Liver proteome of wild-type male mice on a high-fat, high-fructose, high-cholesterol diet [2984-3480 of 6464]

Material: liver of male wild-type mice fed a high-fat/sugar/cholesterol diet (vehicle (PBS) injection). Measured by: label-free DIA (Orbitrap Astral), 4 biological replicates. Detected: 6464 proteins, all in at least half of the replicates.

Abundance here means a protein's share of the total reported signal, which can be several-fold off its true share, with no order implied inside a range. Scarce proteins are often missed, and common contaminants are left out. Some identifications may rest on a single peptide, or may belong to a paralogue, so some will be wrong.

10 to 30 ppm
- 2200002D01Rik
- Abca1
- Abcc3
- Abcd1
- Abcf2
- Abhd15
- Abhd3
- Acacb
- Acbd3
- Acot2
- Acot9
- Acox3
- Acp2
- Actl6a
- Adipoq
- Adipor2
- Agfg1
- Agfg2
- Ago2
- Aifm2
- Akt2
- Alox5ap
- Ankfy1
- Ankrd46
- Apod
- Apom
- Araf
- Arhgap17
- Arhgef1
- Armt1
- Arpin
- Arrb1
- Atf1
- Atp1a4
- Atp2b1
- Atp6v1d
- Atrx
- Atxn7l3b
- Axdnd1
- Baiap2l1
- Bdh2
- Bloc1s1
- Brk1
- Brox
- Bsdc1
- Bzw2
- C2cd2l
- C5
- C8b
- Cab39
- Cadm1
- Camp
- Cask
- Cavin1
- Ccdc194
- Ccdc43
- Ccdc51
- Ccdc9
- Ccne2
- Ccz1
- Cd2bp2
- Cd47
- Cd74
- Cd9
- Cda
- Cdc34
- Cdc42ep4
- Cdhr4
- Cdipt
- Cdkn2aip
- Cdo1
- Celf1
- Cep55
- Ces1h
- Cfdp1
- Cggbp1
- Chac2
- Chchd1
- Chmp1b1
- Chmp2b
- Chmp5
- Ciao1
- Ciao2b
- Cirbp
- Clec3b
- Cmc2
- Cnot1
- Col4a5
- Commd7
- Comtd1
- Coq4
- Cox15
- Cox17
- Cpa1
- Cpn1
- Cpn2
- Csnk1a1
- Csnk1d
- Csrp2
- Csrp3
- Cst3
- Ctif
- Ctrb1
- Cul3
- Cyb5r4
- Cybb
- Cyp20a1
- Cyp2j7
- Cyp2u1
- Cyp51a1
- Cyrib
- Dab2
- Dcun1d1
- Ddx23
- Ddx3y
- Dgat1
- Dhodh
- Dio1
- Dis3l2
- Dmac2l
- Dnajb6
- Dnajc25
- Dnajc5g
- Dnajc8
- Dnase2
- Dpagt1
- Dpt
- Dsc2
- Dtd1
- Ear6
- Ears2
- Eif2ak2
- Elovl2
- Emd
- Epb41l5
- Epb42
- Ergic3
- Errfi1
- Exoc3
- Exoc7
- Exosc6
- F11r
- F5
- Fam210b
- Fam91a1
- Fam98c
- Farp1
- Fbxl22
- Fbxo3
- Fcho2
- Fdx2
- Fhit
- Fip1l1
- Fmo2
- Fn3krp
- Fnta
- Fscn1
- Fuom
- Fyco1
- Gabarapl1
- Gbf1
- Gbp2
- Gga1
- Ggt5
- Gm56451
- Gna13
- Gnl1
- Gnpda1
- Golga2
- Gopc
- Gpcpd1
- Grb7
- Grcc10
- Gripap1
- Grsf1
- Gsk3b
- Gtf2i
- Guk1
- Gvin1
- H2-Ab1
- Hars2
- Hax1
- Hbs1l
- Helz2
- Hgsnat
- Hint3
- Hk3
- Hmga1
- Hnrnph3
- Hook2
- Hook3
- Hpcal1
- Hpn
- Hs1bp3
- Hsd17b7
- Hspa13
- Htatsf1
- Iba57
- Ifih1
- Igf2r
- Igfbp4
- Ighv1-82
- Ik
- Il1rap
- Insr
- Ipo9
- Irgq
- Isyna1
- Itgb2
- Itpr1
- Itprid2
- Kank2
- Kif1c
- Kpna6
- Kptn
- L3hypdh
- Lamc1
- Ldhb
- Lgals8
- Lgalsl
- Lias
- Lims1
- Lmo7
- Lpgat1
- Lrba
- Lrrc57
- Lsp1
- Lss
- Lztfl1
- Magix
- Magoh
- Map1s
- Map2k6
- Map7
- Mapk9
- Mapkapk2
- Marchf5
- Mcrip2
- Mecp2
- Micos10
- Mif4gd
- Mmgt1
- Mmp27
- Mob2
- Mocs2
- Mpi
- Mrpl16
- Mrpl19
- Mrpl3
- Mrpl34
- Mrpl49
- Mrpl55
- Mrpl57
- Mrps12
- Mrps14
- Mrps17
- Mrps18a
- Mrps18b
- Mrps9
- Msrb2
- Mthfs
- Mtrex
- Mtss1
- Mtus1
- Myef2
- Myo16
- Myo1e
- Myof
- Nanp
- Nars2
- Ncbp1
- Nceh1
- Ndrg1
- Ndufa11
- Ndufaf3
- Nectin2
- Nemf
- Nfib
- Nfic
- Niban2
- Nmnat3
- Nop16
- Nubp1
- Nubpl
- Nudcd1
- Nudt2
- Nup153
- Nup210
- Nup35
- Nup54
- Nup62
- Nup88
- Nup98
- Nxf1
- Oga
- Opa3
- Osbpl8
- Osbpl9
- Oxld1
- Oxr1
- P18528 Ig heavy chain V region 6.96
- Pakap
- Parp1
- Parp12
- Pck2
- Pemt
- Pet117
- Pex26
- Pfdn4
- Pfkm
- Phka2
- Phkg2
- Pik3c2a
- Pisd
- Pla2g6
- Plpp3
- Plscr1
- Plvap
- Plxnb1
- Pml
- Polr2b
- Polr2c
- Ppat
- Ppfibp2
- Ppih
- Ppip5k2
- Ppm1f
- Ppme1
- Ppox
- Ppp1r21
- Ppp2cb
- Ppp2r5e
- Ppp3ca
- Ppp4r3a
- Ppp6r1
- Ppt2
- Pqbp1
- Prkra
- Prpf4
- Prpf6
- Psmg1
- Psmg2
- Pspc1
- Ptk2
- Ptrhd1
- Pum1
- Q80WR5 UPF0688 protein C1orf174 homolog
- Q91WE4 UPF0729 protein C18orf32 homolog
- Q9CRC3 UPF0235 protein C15orf40 homolog
- Q9D454 Uncharacterized protein CXorf49 homolog
- Rabep1
- Rad21
- Rae1
- Rala
- Ralb
- Rap1gds1
- Rap2c
- Rbbp7
- Rbm4b
- Rbms1
- Rcn3
- Rdh10
- Rdh13
- Reep3
- Rel
- Rheb
- Rnase4
- Rnf181
- Rnf5
- Rnmt
- Romo1
- Rps6ka1
- Rsl1d1
- Rwdd1
- S100a4
- Saraf
- Sars2
- Sart1
- Sart3
- Scyl1
- Sdhaf2
- Sec24b
- Selenoi
- Septin4
- Septin8
- Serhl
- Serpina3n
- Serpina6
- Serpinb1a
- Serpind1
- Serpinf1
- Setd3
- Sf3a2
- Sf3b5
- Shfl
- Siglec1
- Slc12a7
- Slc25a16
- Slc25a46
- Slc2a9
- Slc39a14
- Sltm
- Smarcc1
- Smc3
- Smpd2
- Snapin
- Snta1
- Snx4
- Srp19
- Srp9
- Srsf9
- Stam
- Stat2
- Stub1
- Stx8
- Stxbp2
- Sult5a1
- Supt20h
- Surf1
- Susd2
- Svil
- Sympk
- Sypl1
- Taf15
- Tapbpl
- Tapt1
- Tatdn1
- Tbrg4
- Tex52
- Tfip11
- Thbs1
- Themis
- Thumpd1
- Timm22
- Timm23
- Tjp3
- Tmem167a
- Tmem177
- Tmem256
- Tmx3
- Tomm22
- Tomm34
- Top2b
- Tppp
- Tprg1l
- Tprkb
- Tradd
- Triobp
- Trmt10c
- Trnt1
- Tsnax
- Tspan9
- Tstd1
- Ttll12
- Tubb2b
- Tubb3
- Tubb6
- Tut7
- Txlna
- Tymp
- Tysnd1
- U2af1
- Uba6
- Uba7
- Ubac2
- Ubfd1
- Ubl5
- Ublcp1
- Uck1
- Ugt1a6
- Ugt2b38
- Unc45a
- Uqcc2
- Use1
- Usp19
- Usp39
- Usp4
- Usp47
- Vars2
- Vmp1
- Vps26b
- Vps28
- Vrk1
- Wdr77
- Wipi2
- Xrcc5
- Xrcc6
- Yes1
- Yipf5
- Zap70
- Zfpl1
- Zfr
- Znf207
- Znf326
- Znf622
- Znf706
- Znrd2